Dpm3 Dolichol-phosphate mannosyltransferase subunit 3, Drosophila melanogaster

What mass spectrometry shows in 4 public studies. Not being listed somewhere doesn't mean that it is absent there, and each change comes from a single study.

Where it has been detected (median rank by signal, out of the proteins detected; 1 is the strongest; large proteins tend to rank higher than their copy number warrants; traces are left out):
larva	no. 1700 of 5100 (2 studies)
prepupa	no. 2600 of 6900 (1 study)

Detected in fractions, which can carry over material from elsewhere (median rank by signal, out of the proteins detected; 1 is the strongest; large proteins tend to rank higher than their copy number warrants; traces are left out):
S2 cells, lipid droplets	no. 1000 of 4100 (1 study)

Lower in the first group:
fat body of third instar Drosophila melanogaster larvae | POLγ exonuclease-deficient mtDNA mutator vs tamas wild-type control | 1.8× (n=4)
dissected guts of adult female Drosophila melanogaster | P. entomophila infection (16 h) vs uninfected | 1.8× (n=5)